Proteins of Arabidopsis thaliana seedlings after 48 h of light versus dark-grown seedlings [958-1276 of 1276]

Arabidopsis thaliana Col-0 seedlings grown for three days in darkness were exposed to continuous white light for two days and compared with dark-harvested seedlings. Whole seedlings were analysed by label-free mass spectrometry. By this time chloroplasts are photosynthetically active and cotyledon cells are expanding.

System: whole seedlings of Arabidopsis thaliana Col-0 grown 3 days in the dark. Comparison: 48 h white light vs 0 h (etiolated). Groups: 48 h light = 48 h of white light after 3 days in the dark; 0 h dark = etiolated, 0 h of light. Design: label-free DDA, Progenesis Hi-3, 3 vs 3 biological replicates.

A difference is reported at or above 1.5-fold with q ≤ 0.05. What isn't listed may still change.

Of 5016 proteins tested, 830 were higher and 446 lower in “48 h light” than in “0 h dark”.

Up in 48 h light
Gene	Protein id	Protein	Fold	Same direction in
RPL1	Q9LY66	Large ribosomal subunit protein uL1c	3×	3/3
SYP51	Q9SA23	Syntaxin-51	3×	3/3
ISPH	Q94B35	4-hydroxy-3-methylbut-2-enyl diphosphate reductase, chloroplastic	3×	3/3
APG3	Q8RX79	Peptide chain release factor APG3, chloroplastic	3×	3/3
FKBP16-1	Q944B0	Peptidyl-prolyl cis-trans isomerase FKBP16-1, chloroplastic	3×	3/3
CGLD27	Q9FN15	Protein CONSERVED IN THE GREEN LINEAGE AND DIATOMS 27, chloroplastic	3×	3/3
PAP13	Q8S9M1	Probable plastid-lipid-associated protein 13, chloroplastic	3×	3/3
At1g03680	O48737	Thioredoxin M1, chloroplastic	3×	3/3
SQD1	O48917	UDP-sulfoquinovose synthase, chloroplastic	2.9×	3/3
At2g36835	AT2G36835	(thale cress) hypothetical protein	2.9×	3/3
CYP20-3	P34791	Peptidyl-prolyl cis-trans isomerase CYP20-3, chloroplastic	2.9×	3/3
CLPB3	Q9LF37	Chaperone protein ClpB3, chloroplastic	2.9×	3/3
COR15B	Q9SIN5	Protein COLD-REGULATED 15B, chloroplastic	2.9×	3/3
SUC1	Q39232	Sucrose transport protein SUC1	2.9×	3/3
CRR41	Q9C685	Protein CHLORORESPIRATORY REDUCTION 41, chloroplastic	2.9×	3/3
DHS2	Q00218	Phospho-2-dehydro-3-deoxyheptonate aldolase 2, chloroplastic	2.9×	3/3
PNSL1	O80634	Photosynthetic NDH subunit of lumenal location 1, chloroplastic	2.9×	3/3
XTH31	P93046	Xyloglucan endotransglucosylase/hydrolase protein 31	2.9×	3/3
ABCI6	Q9CAF5	ABC transporter I family member 6, chloroplastic	2.9×	3/3
CHI1	P41088	Chalcone--flavanone isomerase 1	2.9×	3/3
At5g06290	Q9C5R8	2-Cys peroxiredoxin BAS1-like, chloroplastic	2.8×	3/3
HSP90-5	Q9SIF2	Heat shock protein 90-5, chloroplastic	2.8×	3/3
DHS1	P29976	Phospho-2-dehydro-3-deoxyheptonate aldolase 1, chloroplastic	2.8×	3/3
At1g78830	Q9ZVA2	EP1-like glycoprotein 2	2.8×	3/3
DEGP7	Q8RY22	Protease Do-like 7	2.8×	3/3
CP31B	Q9FGS0	RNA-binding protein CP31B, chloroplastic	2.8×	3/3
YCF54	Q9LVM3	Protein YCF54, chloroplastic	2.8×	3/3
At4g29590	AT4G29590	S-adenosyl-L-methionine-dependent methyltransferases superfamily protein	2.8×	3/3
CLPC1	Q9FI56	Chaperone protein ClpC1, chloroplastic	2.8×	3/3
AT1G15140.1	AT1G15140.1		2.8×	3/3
At4g34920	AT4G34920	Phosphatidylinositol-specific phospholipase C X domain-containing protein	2.8×	3/3
RBP45B	Q9SAB3	Polyadenylate-binding protein RBP45B	2.8×	3/3
At4g24175	AT4G24175	Uncharacterized protein	2.8×	3/3
FAB2/S-ACP-DES3/S-ACP-DES2	O22832	Stearoyl-[acyl-carrier-protein] 9-desaturase 7, chloroplastic	2.8×	3/3
FTSZ2-1	O82533	Cell division protein FtsZ homolog 2-1, chloroplastic	2.8×	3/3
ASA2	P32069	Anthranilate synthase alpha subunit 2, chloroplastic	2.8×	3/3
ASN3	Q9LFU1	Asparagine synthetase [glutamine-hydrolyzing] 3	2.7×	3/3
At1g33600	AT1G33600	Leucine-rich repeat (LRR) family protein	2.7×	3/3
PDF1B	Q9FUZ2	Peptide deformylase 1B, chloroplastic/mitochondrial	2.7×	3/3
At1g28570	Q9FXJ1	GDSL esterase/lipase At1g28570	2.7×	3/3
UGT76C2	Q9FIA0	UDP-glycosyltransferase 76C2	2.7×	3/3
CXE5/CXE3	Q9FX94	Probable carboxylesterase 5	2.7×	3/3
EMB2761	F4IFC5	Threonine--tRNA ligase, chloroplastic/mitochondrial 2	2.7×	3/3
ALDH3I1	Q8W033	Aldehyde dehydrogenase family 3 member I1, chloroplastic	2.7×	3/3
UGT74D1	Q9SKC5	UDP-glycosyltransferase 74D1	2.7×	3/3
At3g08740	AT3G08740	Elongation factor P (EF-P) family protein	2.7×	3/3
At2g35410	AT2G35410	Putative chloroplast RNA binding protein	2.7×	3/3
OEP37	O80565	Outer envelope pore protein 37, chloroplastic	2.7×	3/3
OMR1	Q9ZSS6	Threonine dehydratase biosynthetic, chloroplastic	2.7×	3/3
BAS1	Q96291	2-Cys peroxiredoxin BAS1, chloroplastic	2.7×	3/3
OASB	P47999	Cysteine synthase, chloroplastic/chromoplastic	2.7×	3/3
RPS10A	Q9SW09	Small ribosomal subunit protein eS10z	2.7×	3/3
RPS10C	Q9LTF2	Small ribosomal subunit protein eS10x	2.7×	3/3
KIN14A	Q9LX99	Kinesin-like protein KIN-14A	2.7×	3/3
NPF2.10	Q944G5	Protein NRT1/ PTR FAMILY 2.10	2.7×	3/3
CP29B	Q9ZUU4	RNA-binding protein CP29B, chloroplastic	2.7×	3/3
GDH1	P25855	Glycine cleavage system H protein 1, mitochondrial	2.7×	3/3
APX6	Q8GY91	Putative L-ascorbate peroxidase 6	2.6×	3/3
GDH3	Q9LQL0	Glycine cleavage system H protein 3, mitochondrial	2.6×	3/3
SEC23D	Q9ZQH3	Protein transport protein SEC23 D	2.6×	3/3
At5g16400	Q9XFH9	Thioredoxin F2, chloroplastic	2.6×	3/3
ISPG	F4K0E8	4-hydroxy-3-methylbut-2-en-1-yl diphosphate synthase (ferredoxin), chloroplastic	2.6×	3/3
At4g01883	AT4G01883	Coenzyme Q-binding protein COQ10 START domain-containing protein	2.6×	3/3
FTSZ1	Q42545	Cell division protein FtsZ homolog 1, chloroplastic	2.6×	3/3
rpoB	P50546	DNA-directed RNA polymerase subunit beta	2.6×	3/3
FKBP13	Q9SCY2	Peptidyl-prolyl cis-trans isomerase FKBP13, chloroplastic	2.6×	3/3
THY-1/THY-2	Q05762	Bifunctional dihydrofolate reductase-thymidylate synthase 1	2.6×	3/3
TOC33	O23680	Translocase of chloroplast 33, chloroplastic	2.6×	3/3
At2g25830	O82314	Probable transcriptional regulatory protein At2g25830	2.6×	3/3
At1g36320	AT1G36320	Uncharacterized protein	2.6×	3/3
AT2G34510.1	AT2G34510.1		2.6×	3/3
UROS	O48721	Uroporphyrinogen-III synthase, chloroplastic	2.6×	3/3
PER42	Q9SB81	Peroxidase 42	2.6×	3/3
ATS1	Q43307	Glycerol-3-phosphate acyltransferase, chloroplastic	2.6×	3/3
At5g48220	AT5G48220	indole-3-glycerol-phosphate synthase	2.6×	3/3
HDT2	Q56WH4	Histone deacetylase HDT2	2.6×	3/3
CLPP5	Q9S834	ATP-dependent Clp protease proteolytic subunit 5, chloroplastic	2.6×	3/3
PPD5	P82715	PsbP domain-containing protein 5, chloroplastic	2.5×	3/3
LPA1	Q9SRY4	Protein LOW PSII ACCUMULATION 1, chloroplastic	2.5×	3/3
IPMS2	Q9C550	2-isopropylmalate synthase 2, chloroplastic	2.5×	3/3
GLDP2	O80988	Glycine dehydrogenase (decarboxylating) 2, mitochondrial	2.5×	3/3
UBP12	Q9FPT1	Ubiquitin C-terminal hydrolase 12	2.5×	3/3
UBP13	Q84WU2	Ubiquitin C-terminal hydrolase 13	2.5×	3/3
UBC35	Q94A97	Ubiquitin-conjugating enzyme E2 35	2.5×	3/3
At4g28740	AT4G28740	LOW PSII ACCUMULATION-like protein	2.5×	3/3
CLPP4	Q94B60	ATP-dependent Clp protease proteolytic subunit 4, chloroplastic	2.5×	3/3
PRXQ	Q9LU86	Peroxiredoxin Q, chloroplastic	2.5×	3/3
At1g33590	AT1G33590	Leucine-rich repeat (LRR) family protein	2.5×	3/3
AT5G08540.1	AT5G08540.1		2.5×	3/3
FKBP17-2	Q9LDY5	Peptidyl-prolyl cis-trans isomerase FKBP17-2, chloroplastic	2.5×	3/3
CARA	Q9LVW7	Carbamoyl phosphate synthase small chain, chloroplastic	2.5×	3/3
At3g63540	P82658	Thylakoid lumenal 19 kDa protein, chloroplastic	2.5×	3/3
CPN10-2	O80504	10 kDa chaperonin 2, chloroplastic	2.5×	3/3
WIN1	Q9M8M7	Acetylornithine aminotransferase, chloroplastic/mitochondrial	2.5×	3/3
PKP3	Q93Z53	Plastidial pyruvate kinase 3, chloroplastic	2.5×	3/3
AT3G04260.1	AT3G04260.1		2.5×	3/3
PREP1	Q9LJL3	Presequence protease 1, chloroplastic/mitochondrial	2.5×	3/3
At3g44620	AT3G44620	acid phosphatase	2.5×	3/3
PNP1	Q8GZQ3	Polyribonucleotide nucleotidyltransferase 1, chloroplastic	2.5×	3/3
NIFU1	Q93W77	NifU-like protein 1, chloroplastic	2.5×	3/3
At2g45990	AT2G45990	Ribosomal RNA small subunit methyltransferase G	2.5×	3/3
TIM	Q9SKP6	Triosephosphate isomerase, chloroplastic	2.5×	3/3
DAPF	Q9LFG2	Diaminopimelate epimerase, chloroplastic	2.4×	3/3
At3g18790	AT3G18790	(thale cress) hypothetical protein	2.4×	3/3
AT3G52230.1	AT3G52230.1		2.4×	3/3
At2g21530	AT2G21530	At2g21530	2.4×	3/3
CPFTSY	O80842	Cell division protein FtsY homolog, chloroplastic	2.4×	3/3
RPS20	Q9ASV6	Small ribosomal subunit protein bS20c	2.4×	3/3
RPL31	Q9FWS4	Large ribosomal subunit protein bL31c	2.4×	3/3
STR4A	Q56XR7	Rhodanese-like domain-containing protein 4A, chloroplastic	2.4×	3/3
GET3B	A1L4Y1	ATPase GET3B	2.4×	3/3
PDF1A	Q9FV53	Peptide deformylase 1A, chloroplastic/mitochondrial	2.4×	3/3
At3g12760	AT3G12760	Defective in cullin neddylation protein	2.4×	3/3
CPN60B3	C0Z361	Chaperonin 60 subunit beta 3, chloroplastic	2.4×	3/3
IPMS1	Q9LPR4	2-isopropylmalate synthase 1, chloroplastic	2.4×	3/3
RPL24	P92959	Large ribosomal subunit protein uL24c	2.4×	3/3
At2g35830	AT2G35830	AT2G35830 protein	2.4×	3/3
At1g26160	AT1G26160	5'-deoxynucleotidase	2.4×	3/3
SCL30A	Q9LHP2	Serine/arginine-rich SC35-like splicing factor SCL30A	2.3×	3/3
TL17	P81760	Thylakoid lumenal 17.4 kDa protein, chloroplastic	2.3×	3/3
RPL29	Q9FJP3	Large ribosomal subunit protein uL29c	2.3×	3/3
CHLH	Q9FNB0	Magnesium-chelatase subunit ChlH, chloroplastic	2.3×	3/3
PUMPKIN	Q9LSA9	Uridylate kinase PUMPKIN, chloroplastic	2.3×	3/3
ABCI7	Q9LQK7	Protein ABCI7, chloroplastic	2.3×	3/3
At4g23670	AT4G23670	Bet v I/Major latex protein domain-containing protein	2.3×	3/3
At5g42765	AT5G42765	Uncharacterized protein	2.3×	3/3
PAB	Q94JY0	Protein IN CHLOROPLAST ATPASE BIOGENESIS, chloroplastic	2.3×	3/3
At1g14810	AT1G14810	Semialdehyde dehydrogenase family protein	2.3×	3/3
At5g02890	AT5G02890	HXXXD-type acyl-transferase family protein	2.3×	3/3
At1g56190	P50318	Phosphoglycerate kinase 2, chloroplastic	2.3×	3/3
FTSH12	Q9SAJ3	ATP-dependent zinc metalloprotease FTSH 12, chloroplastic	2.3×	3/3
At2g17340	Q949P3	Damage-control phosphatase At2g17340	2.3×	3/3
AT4G30720.1	AT4G30720.1		2.3×	3/3
At1g33170	Q9C884	Probable methyltransferase PMT18	2.3×	3/3
RPL12A/RPL12C	P36210	Large ribosomal subunit protein bL12cz	2.3×	3/3
OVA2	Q8RXK8	Isoleucine--tRNA ligase, chloroplastic/mitochondrial	2.3×	3/3
NUDT19	Q94A82	Nudix hydrolase 19, chloroplastic	2.3×	3/3
At5g48480	Q9LV66	Uncharacterized protein At5g48480	2.2×	3/3
PAP6	Q9LW57	Plastid-lipid-associated protein 6, chloroplastic	2.2×	3/3
At5g27560	AT5G27560	DUF1995 domain protein, putative (DUF1995)	2.2×	3/3
CLPT1	Q93WL3	ATP-dependent Clp protease ATP-binding subunit CLPT1, chloroplastic	2.2×	3/3
LGALDH	O81884	L-galactose dehydrogenase	2.2×	3/3
At3g26450	AT3G26450	Major latex protein, putative	2.2×	3/3
GPX1	P52032	Phospholipid hydroperoxide glutathione peroxidase 1, chloroplastic	2.2×	3/3
At3g29185	AT3G29185	Uncharacterized protein At3g29185	2.2×	3/3
CHC1	Q0WNJ6	Clathrin heavy chain 1	2.2×	3/3
At2g19940	Q93Z70	Probable N-acetyl-gamma-glutamyl-phosphate reductase, chloroplastic	2.2×	3/3
At5g28840	Q93VR3	GDP-mannose 3,5-epimerase	2.2×	3/3
SUS3/SUS4/SUS1	Q9M111	Sucrose synthase 3	2.2×	3/3
LIL3.1	Q9SYX1	Light-harvesting complex-like protein 3 isotype 1, chloroplastic	2.2×	3/3
At3g58610	Q05758	Ketol-acid reductoisomerase, chloroplastic	2.2×	3/3
GRXS16	Q8H7F6	Bifunctional monothiol glutaredoxin-S16, chloroplastic	2.2×	3/3
CYFBP	Q9MA79	Fructose-1,6-bisphosphatase, cytosolic	2.2×	3/3
PSA3	Q9M3C6	Photosystem I assembly factor PSA3, chloroplastic	2.2×	3/3
HEMC	Q43316	Porphobilinogen deaminase, chloroplastic	2.2×	3/3
GLT1	Q9LV03	Glutamate synthase 1 [NADH], chloroplastic	2.2×	3/3
At4g24930	Q9SW33	Thylakoid lumenal 17.9 kDa protein, chloroplastic	2.2×	3/3
At5g01650	AT5G01650	Tautomerase/MIF superfamily protein	2.2×	3/3
FAD6	P46312	Omega-6 fatty acid desaturase, chloroplastic	2.2×	3/3
G6PD1	Q43727	Glucose-6-phosphate 1-dehydrogenase 1, chloroplastic	2.2×	3/3
PNSL5	Q9ASS6	Photosynthetic NDH subunit of lumenal location 5, chloroplastic	2.2×	3/3
At1g67280	Q8W593	Probable lactoylglutathione lyase, chloroplastic	2.2×	3/3
At1g06550	Q9SHJ8	3-hydroxyisobutyryl-CoA hydrolase-like protein 5	2.2×	3/3
PSAT2	Q9SHP0	Phosphoserine aminotransferase 2, chloroplastic	2.1×	3/3
At4g15545	Q93W28	Uncharacterized protein At4g15545	2.1×	3/3
RPL24A/RPL24B	Q42347	Large ribosomal subunit protein eL24z	2.1×	3/3
TOM2AH2	Q93XY5	Tetraspanin-18	2.1×	3/3
SPPA	Q9C9C0	Serine protease SPPA, chloroplastic	2.1×	3/3
OEP161	Q9ZV24	Outer envelope pore protein 16-1, chloroplastic	2.1×	3/3
At3g08943	AT3G08943	ARM repeat superfamily protein	2.1×	3/3
CLPP6	Q9SAA2	ATP-dependent Clp protease proteolytic subunit 6, chloroplastic	2.1×	3/3
DHAD	Q9LIR4	Dihydroxy-acid dehydratase, chloroplastic	2.1×	3/3
FTSH9/FTSH7	Q9FIM2	ATP-dependent zinc metalloprotease FTSH 9, chloroplastic	2.1×	3/3
At5g66720	Q9LVQ8	Probable protein phosphatase 2C 80	2.1×	3/3
BCAT3	Q9M401	Branched-chain-amino-acid aminotransferase 3, chloroplastic	2.1×	3/3
TET3	Q9M1E7	Tetraspanin-3	2.1×	3/3
At2g22230	AT2G22230	3-hydroxyacyl-[acyl-carrier-protein] dehydratase	2×	3/3
At4g23680	AT4G23680	Bet v I/Major latex protein domain-containing protein	2×	3/3
AT2G37970.1	AT2G37970.1		2×	3/3
IMDH3	Q9SA14	3-isopropylmalate dehydrogenase 3, chloroplastic	2×	3/3
AL7/AL6	Q8LA16	PHD finger protein ALFIN-LIKE 7	2×	3/3
SKL2	O82290	Probable inactive shikimate kinase like 2, chloroplastic	2×	3/3
At5g10920	Q9LEU8	Argininosuccinate lyase, chloroplastic	2×	3/3
AATP1	Q39002	ADP,ATP carrier protein 1, chloroplastic	2×	3/3
STIC2	O82230	Nucleoid-associated protein At2g24020, chloroplastic	2×	3/3
AT1G36390.1	AT1G36390.1		2×	3/3
At2g37020	AT2G37020	Translin family protein	2×	3/3
At3g26460	AT3G26460	Major latex protein-like	2×	3/3
PAT1	Q0WPK4	Protein PAT1 homolog	2×	3/3
LPD1	Q9M5K3	Dihydrolipoyl dehydrogenase 1, mitochondrial	2×	3/3
CP29A	Q43349	29 kDa ribonucleoprotein, chloroplastic	2×	3/3
TIC110	Q8LPR9	Protein TIC110, chloroplastic	2×	3/3
At1g80480	AT1G80480	CobW C-terminal domain-containing protein	2×	3/3
At1g77060	O49290	Carboxyvinyl-carboxyphosphonate phosphorylmutase, chloroplastic	2×	3/3
At4g28780	Q9SVU5	GDSL esterase/lipase At4g28780	2×	3/3
EDD1	Q8L785	Glycine--tRNA ligase, chloroplastic/mitochondrial 2	2×	3/3
At4g13720	Q8L968	Inosine triphosphate pyrophosphatase	2×	3/3
NMT2	Q944H0	Phosphoethanolamine N-methyltransferase 2	2×	3/3
At1g74260	Q9M8D3	Probable phosphoribosylformylglycinamidine synthase, chloroplastic/mitochondrial	2×	3/3
SBP2	Q93WN0	Selenium-binding protein 2	2×	3/3
THIC	O82392	Phosphomethylpyrimidine synthase, chloroplastic	2×	3/3
AER	Q39172	NADPH-dependent oxidoreductase 2-alkenal reductase	2×	3/3
At3g49470	Q94JX9	Nascent polypeptide-associated complex subunit alpha-like protein 2	2×	3/3
GLYK	Q944I4	D-glycerate 3-kinase, chloroplastic	2×	3/3
CPN20	O65282	20 kDa chaperonin, chloroplastic	2×	3/3
LTD	Q8VY88	Protein LHCP TRANSLOCATION DEFECT	1.9×	3/3
RPS15AD	Q9LX88	Small ribosomal subunit protein uS8x	1.9×	3/3
RPL23A	P49690	Large ribosomal subunit protein uL14x/uL14z/uL14y	1.9×	3/3
At5g15640	AT5G15640	Mitochondrial substrate carrier family protein	1.9×	3/3
At5g14910	AT5G14910	AT5g14910/F2G14_30	1.9×	3/3
At1g64710	Q8VZ49	Alcohol dehydrogenase-like 4	1.9×	3/3
ndhN	Q9LVM2	NAD(P)H-quinone oxidoreductase subunit N, chloroplastic	1.9×	3/3
AT4G10750.1	AT4G10750.1		1.9×	3/3
At1g15810	AT1G15810	Small ribosomal subunit protein uS15c	1.9×	3/3
PHS2	Q9SD76	Alpha-glucan phosphorylase 2, cytosolic	1.9×	3/3
CLPT2	Q8GW78	ATP-dependent Clp protease ATP-binding subunit CLPT2, chloroplastic	1.9×	3/3
MLP43	Q9SSK5	MLP-like protein 43	1.9×	3/3
ALDH11A3	Q1WIQ6	NADP-dependent glyceraldehyde-3-phosphate dehydrogenase	1.9×	3/3
PTAC10	F4JF21	Protein PLASTID TRANSCRIPTIONALLY ACTIVE 10	1.9×	3/3
2ODDC23.1/2ODDC23.3	Q84MB6	Homoarginine-6-hydroxylase 2-ODD-C23.1	1.9×	3/3
CYSC1	Q9S757	Bifunctional L-3-cyanoalanine synthase/cysteine synthase C1, mitochondrial	1.9×	3/3
ISPD	P69834	2-C-methyl-D-erythritol 4-phosphate cytidylyltransferase, chloroplastic	1.9×	3/3
DHDPS2/DHDPS1	Q9FVC8	4-hydroxy-tetrahydrodipicolinate synthase 2, chloroplastic	1.9×	3/3
At2g36145	AT2G36145	Expressed protein	1.9×	3/3
PDX13	Q8L940	Pyridoxal 5'-phosphate synthase subunit PDX1.3	1.9×	3/3
AT3G61820.1	AT3G61820.1		1.9×	3/3
RPL13B/RPL13C	P41127	Large ribosomal subunit protein eL13z	1.9×	3/3
GSH2	P46416	Glutathione synthetase, chloroplastic	1.9×	3/3
At3g58140	Q94K73	Phenylalanine--tRNA ligase, chloroplastic/mitochondrial	1.9×	3/3
PAPP5	Q84XU2	Serine/threonine-protein phosphatase 5	1.8×	3/3
PDH-E1 ALPHA	O24457	Pyruvate dehydrogenase E1 component subunit alpha-3, chloroplastic	1.8×	3/3
RPS7A	Q9C514	Small ribosomal subunit protein eS7z	1.8×	3/3
OASA1/OASA2	P47998	Cysteine synthase 1	1.8×	3/3
FSD2	Q9LU64	Superoxide dismutase [Fe] 2, chloroplastic	1.8×	3/3
RPL13AA	Q9SFU1	Large ribosomal subunit protein uL13z	1.8×	3/3
PIP	P93732	Proline iminopeptidase	1.8×	3/3
AT4G38350.1	AT4G38350.1		1.8×	3/3
AKHSDH1	Q9SA18	Bifunctional aspartokinase/homoserine dehydrogenase 1, chloroplastic	1.8×	3/3
RPS6B/RPS6A	P51430	Small ribosomal subunit protein eS6y	1.8×	3/3
At3g20370	AT3G20370	TRAF-like family protein	1.8×	3/3
At5g38660	AT5G38660	Uncharacterized protein At5g38660	1.8×	3/3
AT3G61540.1	AT3G61540.1		1.8×	3/3
At5g24690	AT5G24690	Uncharacterized protein At5g24690	1.8×	3/3
AT5G17710.1	AT5G17710.1		1.8×	3/3
QCR7-1/QCR7-2	Q9SUU5	Cytochrome b-c1 complex subunit 7-1, mitochondrial	1.8×	3/3
At2g21385	AT2G21385	Uncharacterized protein	1.8×	3/3
BCAT5	Q9FYA6	Branched-chain-amino-acid aminotransferase 5, chloroplastic	1.8×	3/3
RCCR	Q8LDU4	Red chlorophyll catabolite reductase, chloroplastic	1.8×	3/3
RPL8A	P46286	Large ribosomal subunit protein uL2z	1.8×	3/3
ESM1	Q9LJG3	GDSL esterase/lipase ESM1	1.8×	3/3
AT1G17100.1	AT1G17100.1		1.8×	3/3
HO1	O48782	Heme oxygenase 1, chloroplastic	1.8×	3/3
OVA6	Q9FYR6	Proline--tRNA ligase, chloroplastic/mitochondrial	1.8×	3/3
DAPB1/DAPB2	O80574	4-hydroxy-tetrahydrodipicolinate reductase 1, chloroplastic	1.8×	3/3
FSD3	Q9FMX0	Superoxide dismutase [Fe] 3, chloroplastic	1.8×	3/3
TSB1	P14671	Tryptophan synthase beta chain 1, chloroplastic	1.8×	3/3
At2g10940	AT2G10940	At2g10940/F15K19.1	1.8×	3/3
GWD3	Q6ZY51	Phosphoglucan, water dikinase, chloroplastic	1.8×	3/3
OTC	O50039	Ornithine transcarbamylase, chloroplastic	1.8×	3/3
RPS24B	Q8LC83	Small ribosomal subunit protein eS24y	1.8×	3/3
MSR4	P54150	Peptide methionine sulfoxide reductase A4, chloroplastic	1.8×	3/3
PAP4	Q9LU85	Probable plastid-lipid-associated protein 4, chloroplastic	1.7×	3/3
At4g08280	AT4G08280	Glutaredoxin-like protein	1.7×	3/3
CAD4	P48523	Cinnamyl alcohol dehydrogenase 4	1.7×	3/3
AAO2	Q7G192	Indole-3-acetaldehyde oxidase	1.7×	3/3
HSK	Q8L7R2	Homoserine kinase	1.7×	3/3
PRF3	Q9FE63	Profilin-3	1.7×	3/3
ENODL15	Q9SZ51	Early nodulin-like protein 15	1.7×	3/3
RPS2A/RPS2B/RPS2D	Q8L8Y0	Small ribosomal subunit protein uS5z	1.7×	3/3
PKP1	Q9LIK0	Plastidial pyruvate kinase 1, chloroplastic	1.7×	3/3
PGI1	Q8H103	Glucose-6-phosphate isomerase 1, chloroplastic	1.7×	3/3
EGY1	Q949Y5	Probable zinc metalloprotease EGY1, chloroplastic	1.7×	3/3
AKR2A	Q9SAR5	Ankyrin repeat domain-containing protein 2A	1.7×	3/3
ASE2/ASE3	Q9STG9	Amidophosphoribosyltransferase 2, chloroplastic	1.7×	3/3
PK	Q8W1X2	Pyridoxal kinase	1.7×	3/3
RPL8C	Q42064	Large ribosomal subunit protein uL2x	1.7×	3/3
At4g09040	AT4G09040	Uncharacterized protein AT4g09040	1.7×	3/3
JAL35	O04309	Jacalin-related lectin 35	1.7×	3/3
JAL22	O80950	Jacalin-related lectin 22	1.7×	3/3
OSCA3.1	Q9C8G5	Hyperosmolality-gated Ca2+ permeable channel 3.1	1.7×	3/3
TS1/TS2	Q9S7B5	Threonine synthase 1, chloroplastic	1.7×	3/3
PAL2	P45724	Phenylalanine ammonia-lyase 2	1.7×	3/3
ndhS	Q9T0A4	NAD(P)H-quinone oxidoreductase subunit S, chloroplastic	1.7×	3/3
GEP	Q8VZF3	Probable glutamyl endopeptidase, chloroplastic	1.7×	3/3
At1g66430	Q9C524	Probable fructokinase-6, chloroplastic	1.7×	3/3
PAL1	P35510	Phenylalanine ammonia-lyase 1	1.7×	3/3
At1g70570	AT1G70570	Anthranilate phosphoribosyltransferase	1.7×	3/3
PTAC7	Q8VZV9	Protein PLASTID TRANSCRIPTIONALLY ACTIVE 7	1.7×	3/3
RPL26A	P51414	Large ribosomal subunit protein uL24z	1.7×	3/3
FOLD4	O65271	Bifunctional protein FolD 4, chloroplastic	1.7×	3/3
AHASS2	Q9FFF4	Acetolactate synthase small subunit 2, chloroplastic	1.7×	3/3
AT3G07720.1	AT3G07720.1		1.7×	3/3
NIT1	P32961	Nitrilase 1	1.7×	3/3
At2g44920	O22160	Thylakoid lumenal 15 kDa protein 1, chloroplastic	1.7×	3/3
TIF4A-2	P41377	Eukaryotic initiation factor 4A-2	1.7×	3/3
EIF4A1/TIF4A-3	P41376	Eukaryotic initiation factor 4A-1	1.7×	3/3
At5g39410	Q8LGI2	Probable mitochondrial saccharopine dehydrogenase-like oxidoreductase At5g39410	1.6×	3/3
ENODL14	Q9SK27	Early nodulin-like protein 14	1.6×	3/3
SIR	Q9LZ66	Assimilatory sulfite reductase (ferredoxin), chloroplastic	1.6×	3/3
RPL6C/RPL6B	Q9C9C5	Large ribosomal subunit protein eL6x	1.6×	3/3
At4g24830	Q9SZX3	Argininosuccinate synthase, chloroplastic	1.6×	3/3
PUR7	P38025	Phosphoribosylaminoimidazole-succinocarboxamide synthase, chloroplastic	1.6×	3/3
NIT3	P46010	Nitrilase 3	1.6×	3/3
SPDSYN2	O48661	Spermidine synthase 2	1.6×	3/3
PPA2	P21216	Soluble inorganic pyrophosphatase 2	1.6×	3/3
UGT74B1	O48676	UDP-glycosyltransferase 74B1	1.6×	3/3
PME16	Q9SKX2	Probable pectinesterase/pectinesterase inhibitor 16	1.6×	3/3
CAC2	O04983	Biotin carboxylase, chloroplastic	1.6×	3/3
GSTU27	Q9LZG7	Glutathione S-transferase U27	1.6×	3/3
AARE	Q84LM4	Acylamino-acid-releasing enzyme	1.6×	3/3
GSTU19	Q9ZRW8	Glutathione S-transferase U19	1.6×	3/3
At5g66530	AT5G66530	glucose-6-phosphate 1-epimerase	1.6×	3/3
At4g38220	AT4G38220	N-acyl-aliphatic-L-amino acid amidohydrolase	1.6×	3/3
At1g49975	AT1G49975	AT1G49975 protein	1.6×	3/3
EMB2360	P42770	Glutathione reductase, chloroplastic	1.5×	3/3
LRX5	Q9SN46	Leucine-rich repeat extensin-like protein 5	1.5×	3/3
RPS2C	P49688	Small ribosomal subunit protein uS5x	1.5×	3/3
PFK1/PFK6	Q9M0F9	ATP-dependent 6-phosphofructokinase 1	1.5×	3/3
OOP	Q94AM1	Organellar oligopeptidase A, chloroplastic/mitochondrial	1.5×	3/3